Title: Proteome of normal-density blood neutrophils from healthy human donors (1 to 451 of 4510)

Neutrophils were isolated from the venous blood of healthy volunteers by dextran sedimentation and a discontinuous Percoll gradient, and the normal-density granulocyte layer was lysed whole for label-free data-independent mass spectrometry. These cells were the healthy reference for a study of circulating neutrophils in COVID-19 and non-COVID-19 acute respiratory distress syndrome (ARDS).

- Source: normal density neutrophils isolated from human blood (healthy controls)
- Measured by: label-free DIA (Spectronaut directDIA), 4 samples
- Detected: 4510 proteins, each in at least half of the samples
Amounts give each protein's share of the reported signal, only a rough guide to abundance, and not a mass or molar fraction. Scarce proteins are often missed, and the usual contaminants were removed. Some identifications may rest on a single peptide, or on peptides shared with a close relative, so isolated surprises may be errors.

LTF: 69000 ppm; S100A9: 55000 ppm; MPO: 43000 ppm; S100A8: 42000 ppm; DEFA1: 37000 ppm; H4C1: 36000 ppm; CTSG: 29000 ppm; ACTB: 28000 ppm; ELANE: 28000 ppm; H2BC21: 22000 ppm.
H2AC11/H2AC12/H2AC14: 21000 ppm; GAPDH: 19000 ppm; PRTN3: 15000 ppm; LYZ: 15000 ppm; AZU1: 12000 ppm; MYH9: 11000 ppm; VIM: 10000 ppm; LCP1: 9300 ppm; LCN2: 8200 ppm; MNDA: 7800 ppm.
H1-3: 7500 ppm; MMP9: 7200 ppm; IARS1: 7100 ppm; PFN1: 6800 ppm; PKM: 6600 ppm; ANXA1: 6600 ppm; H3C15: 6200 ppm; TKT: 6000 ppm; SERPINB1: 5900 ppm; ENO1: 5400 ppm.
H1-5: 5400 ppm; GSN: 5100 ppm; CORO1A: 4700 ppm; BPI: 4600 ppm; FLNA: 4200 ppm; CAMP: 3900 ppm; ACTN1: 3900 ppm; ITGAM: 3800 ppm; ANXA3: 3700 ppm; HSPA1A/HSPA1B: 3600 ppm.
H2BC18: 3600 ppm; CFL1: 3600 ppm; PGD: 3500 ppm; ARHGDIB: 3400 ppm; CSE1L: 3200 ppm; PGK1: 3100 ppm; GPI: 3000 ppm; ITGB2: 3000 ppm; PXDN: 3000 ppm; PRG2: 3000 ppm.
ALDOA: 2700 ppm; CAP1: 2600 ppm; POTEKP: 2400 ppm; G6PD: 2200 ppm; TUBB4B: 2200 ppm; PPIA: 2200 ppm; MSN: 2200 ppm; PADI4: 2100 ppm; CAT: 2100 ppm; GSTP1: 2000 ppm.
ALB: 2000 ppm; TLN1: 1900 ppm; LDHA: 1900 ppm; ANXA6: 1900 ppm; EPX: 1800 ppm; TALDO1: 1800 ppm; GCA: 1700 ppm; PYGL: 1700 ppm; RNASE2: 1700 ppm; UBA52: 1700 ppm.
PGAM1: 1700 ppm; LTA4H: 1700 ppm; POTEF: 1700 ppm; TPM3: 1600 ppm; MMP8: 1600 ppm; STOM: 1600 ppm; P4HB: 1500 ppm; TUBA1A: 1500 ppm; S100A12: 1500 ppm; FCSK: 1500 ppm.
ACTR3: 1500 ppm; H1-4: 1400 ppm; TPI1: 1400 ppm; HSPA8: 1300 ppm; RDX: 1300 ppm; H1-2: 1300 ppm; HP: 1200 ppm; RAC2: 1200 ppm; HK3: 1100 ppm; IQGAP1: 1100 ppm.
CTR9: 1100 ppm; TMSB4X: 1100 ppm; RAC1: 1100 ppm; GNAI2: 1100 ppm; NCF1: 1100 ppm; HMGB2: 1000 ppm; VAT1: 1000 ppm; WDR1: 1000 ppm; YWHAZ: 1000 ppm; HMGB1: 1000 ppm.
NUP205: 1000 ppm; ACTR2: 990 ppm; BASP1: 980 ppm; ENO3: 980 ppm; MACROH2A1: 970 ppm; CYBB: 960 ppm; APMAP: 960 ppm; ARPC1B: 950 ppm; CAPZB: 940 ppm; ACTG1: 930 ppm.
EEF1A1: 930 ppm; LSP1: 920 ppm; NCF2: 920 ppm; DYSF: 900 ppm; VCL: 900 ppm; YWHAB: 890 ppm; ACTN4: 890 ppm; CCT3: 890 ppm; PGLYRP1: 880 ppm; ARPC2: 870 ppm.
PTPRC: 870 ppm; NAMPT: 840 ppm; LMNB1: 830 ppm; PDIA3: 830 ppm; MYO1F: 830 ppm; HNRNPA2B1: 830 ppm; MYL12A: 790 ppm; CALR: 780 ppm; CLTC: 770 ppm; FERMT3: 760 ppm.
CLIC1: 750 ppm; CAPG: 750 ppm; ARPC4: 750 ppm; CAPZA1: 730 ppm; RHOA: 720 ppm; VASP: 700 ppm; GDI2: 700 ppm; SLCO4C1: 700 ppm; CANX: 680 ppm; RETN: 670 ppm.
OLFM4: 670 ppm; PRDX5: 660 ppm; HSPA5: 650 ppm; DPYSL2: 650 ppm; ANXA11: 650 ppm; HNRNPU: 640 ppm; HMGN2: 630 ppm; EFHD2: 630 ppm; PGM2: 620 ppm; CEACAM6: 620 ppm.
PLBD1: 610 ppm; CDA: 610 ppm; PNP: 600 ppm; HCLS1: 590 ppm; HSP90AB1: 580 ppm; ATP5F1A: 580 ppm; ABCD3: 570 ppm; CYBA: 570 ppm; RAB27A: 570 ppm; LASP1: 550 ppm.
SPTAN1: 540 ppm; LAP3: 540 ppm; ARPC5: 540 ppm; PTPN6: 530 ppm; DHX9: 520 ppm; UBA1: 520 ppm; ZYX: 520 ppm; GNB2: 510 ppm; CEACAM8: 510 ppm; CHIT1: 510 ppm.
MYL6: 500 ppm; CPNE3: 500 ppm; ARPC3: 490 ppm; RAB7A: 490 ppm; CDC42: 480 ppm; VCP: 480 ppm; SPTBN1: 470 ppm; NFIC: 470 ppm; ATP5F1B: 470 ppm; HSP90AA1: 470 ppm.
TUBA4A: 460 ppm; IQGAP2: 460 ppm; HNRNPK: 460 ppm; RHOG: 460 ppm; NCF4: 460 ppm; LBR: 450 ppm; SERPINA1: 450 ppm; YWHAG: 450 ppm; EHD1: 450 ppm; H1-10: 450 ppm.
EEF2: 450 ppm; CYRIB: 440 ppm; RAP1B: 440 ppm; PLEC: 430 ppm; DEFA4: 430 ppm; ALOX5AP: 430 ppm; CEACAM1: 430 ppm; S100A6: 430 ppm; HSP90B1: 430 ppm; UGP2: 420 ppm.
PADI2: 420 ppm; H1-0: 410 ppm; CAPN1: 410 ppm; ARG1: 410 ppm; PRKDC: 410 ppm; CHI3L1: 410 ppm; HP1BP3: 410 ppm; ARHGDIA: 400 ppm; DYNC1H1: 400 ppm; HNRNPM: 400 ppm.
PPIB: 390 ppm; PGM1: 390 ppm; CLC: 390 ppm; FKBP1A: 380 ppm; ANXA4: 380 ppm; GYG1: 380 ppm; S100A4: 380 ppm; ANXA5: 380 ppm; PYGB: 370 ppm; H2AC4/H2AC25: 360 ppm.
FMNL1: 350 ppm; ALOX5: 350 ppm; PLS3: 350 ppm; ACAT1: 350 ppm; H2BC20P/H2BC19P: 340 ppm; H2AZ1/H2AZ2: 340 ppm; GANAB: 340 ppm; PRDX6: 340 ppm; DBNL: 330 ppm; CNN2: 330 ppm.
FLOT2: 320 ppm; CYP4F3: 320 ppm; SERPINB10: 320 ppm; FLOT1: 320 ppm; ACTA1: 320 ppm; ARF1: 310 ppm; RAB11B: 310 ppm; APOBR: 310 ppm; GSTO1: 310 ppm; SYNE1: 310 ppm.
TXN: 310 ppm; RAN: 300 ppm; GMFG: 290 ppm; MGAM: 290 ppm; UNC13D: 290 ppm; SQOR: 290 ppm; COTL1: 290 ppm; S100A11: 290 ppm; TUBB3: 290 ppm; DOCK2: 290 ppm.
LDHB: 280 ppm; CAPZA2: 280 ppm; MVP: 280 ppm; RNPEP: 280 ppm; FCGR3B: 270 ppm; IFI16: 270 ppm; PDCD6IP: 270 ppm; HNRNPC: 270 ppm; NME2: 270 ppm; PARK7: 270 ppm.
ADSS2: 270 ppm; H2AC21: 260 ppm; MDH1: 260 ppm; SERPINB8: 250 ppm; TUBB: 250 ppm; DNM2: 250 ppm; FGR: 250 ppm; ACSL1: 240 ppm; OSTF1: 240 ppm; STXBP2: 240 ppm.
ICAM3: 240 ppm; TAGLN2: 240 ppm; HCK: 240 ppm; RTN3: 240 ppm; PLIN3: 240 ppm; BST1: 240 ppm; ITGAX: 240 ppm; DNAJC13: 240 ppm; EIF3A: 240 ppm; HSPA1L: 240 ppm.
BIN2: 240 ppm; AK2: 240 ppm; TBCE: 230 ppm; TOR1AIP1: 230 ppm; HNRNPA1: 230 ppm; ACLY: 230 ppm; CRISP3: 220 ppm; ARHGEF11: 220 ppm; FLNB: 220 ppm; PRKCD: 220 ppm.
EHD3: 220 ppm; ATP2A3: 210 ppm; GLIPR2: 210 ppm; HSPD1: 210 ppm; NAPRT: 210 ppm; GRB2: 210 ppm; IDH2: 210 ppm; DEK: 210 ppm; AMPD3: 200 ppm; SFPQ: 200 ppm.
ERP29: 200 ppm; ANP32A: 200 ppm; VNN2: 200 ppm; ATP6V1B2: 200 ppm; RNH1: 200 ppm; PRAM1: 200 ppm; CS: 200 ppm; SYK: 200 ppm; HDGF: 200 ppm; XRCC6: 200 ppm.
HNRNPD: 200 ppm; NAGK: 200 ppm; ATP6V1A: 200 ppm; PFKL: 200 ppm; IL16: 190 ppm; SOD2: 190 ppm; PSMB1: 190 ppm; TMPO: 190 ppm; HMGB3: 190 ppm; PLCG2: 190 ppm.
EIF4A1: 190 ppm; XRCC5: 190 ppm; KRT8: 190 ppm, found in 3 of 4; MDH2: 190 ppm; RPN1: 180 ppm; PRDX3: 180 ppm; PCBP1: 180 ppm; HK1: 180 ppm; SMCHD1: 180 ppm; ARL3: 180 ppm.
HADHA: 180 ppm; SLC25A6: 180 ppm; DDX39A: 180 ppm; HNRNPL: 180 ppm; ARHGEF1: 180 ppm; CORO1C: 180 ppm; KPNB1: 170 ppm; PYCARD: 170 ppm; ORM1: 170 ppm; ELMO1: 170 ppm.
GBE1: 170 ppm; MYO1G: 170 ppm; PTPRJ: 170 ppm; PSME1: 170 ppm; PPP1CA: 170 ppm; NPEPPS: 170 ppm; H3C1: 170 ppm; CTSS: 170 ppm; GRN: 170 ppm; TCIRG1: 170 ppm.
YWHAE: 160 ppm; WAS: 160 ppm; C1orf162: 160 ppm; LPCAT2: 160 ppm; NHERF1: 160 ppm; EEF1G: 160 ppm; PTX3: 160 ppm; NPC2: 160 ppm; PRG3: 160 ppm; CTSC: 160 ppm.
GNB1: 160 ppm; HNRNPH1: 160 ppm; APEX1: 160 ppm; RAB13: 160 ppm; ATP5PO: 160 ppm; PRKCSH: 150 ppm; YWHAH: 150 ppm; DDX17: 150 ppm; ANPEP: 150 ppm; LAMP2: 150 ppm.
FCN1: 150 ppm; CYFIP2: 150 ppm; ARHGAP1: 150 ppm; HSD17B11: 150 ppm; HNRNPA3: 150 ppm; GYS1: 150 ppm; QSOX1: 150 ppm; CORO7: 150 ppm; GSR: 150 ppm; FLII: 150 ppm.
RAB10: 150 ppm; PSMA1: 150 ppm; CR1: 140 ppm; TCN1: 140 ppm; SDCBP: 140 ppm; PLEK: 140 ppm; THOP1: 140 ppm; PCBP2: 140 ppm; CD63: 140 ppm; CCT8: 140 ppm.
HADHB: 140 ppm; ARL6IP5: 140 ppm; NONO: 140 ppm; COPA: 140 ppm; PAK2: 140 ppm; PCMT1: 140 ppm; TPP1: 140 ppm; RTN4: 140 ppm; EIF5A: 140 ppm; PDIA6: 140 ppm.
AHCY: 140 ppm; SIRPA: 140 ppm; SULT1A1: 130 ppm; RAB5B: 130 ppm; INPP5D: 130 ppm; PDXK: 130 ppm; CCT7: 130 ppm; APBB1IP: 130 ppm; RCSD1: 130 ppm; IDH1: 130 ppm.
NCL: 130 ppm; NLRC4: 130 ppm; NPM1: 130 ppm; CTSD: 130 ppm; SLC2A3: 130 ppm; VPS35: 130 ppm; CAND1: 130 ppm; PTBP1: 130 ppm; AGL: 130 ppm; RAB14: 130 ppm.
ARHGAP25: 130 ppm; TSPO: 130 ppm; SRSF1: 120 ppm; TWF2: 120 ppm; RAB44: 120 ppm; MTHFD1: 120 ppm; MAP2K1: 120 ppm; NBEAL2: 120 ppm; STIP1: 120 ppm; DOCK8: 120 ppm.
ERO1A: 120 ppm; WIPF1: 120 ppm; ARL8B: 120 ppm; ACTN2: 120 ppm; CNN3: 120 ppm; ARHGAP9: 120 ppm; SLC25A3: 120 ppm; STMN1: 120 ppm; DHRS7: 120 ppm; NSF: 120 ppm.
PSMA6: 120 ppm; PPP2R1A: 120 ppm; NIBAN1: 120 ppm; ARRB2: 120 ppm; ANXA7: 120 ppm; STK4: 110 ppm; RAB2A: 110 ppm; CFP: 110 ppm; FABP5: 110 ppm; DIAPH1: 110 ppm.
AP1B1: 110 ppm.

Granule cargo leads the list: lactotransferrin and neutrophil gelatinase-associated lipocalin from specific granules, and myeloperoxidase, elastase, cathepsin G, myeloblastin, azurocidin and defensin 1 from azurophil granules, together with the abundant cytosolic calprotectin subunits S100-A8 and S100-A9. Core histones also rank high. Eosinophil cationic protein is detected, probably from eosinophils that settle in the same Percoll layer.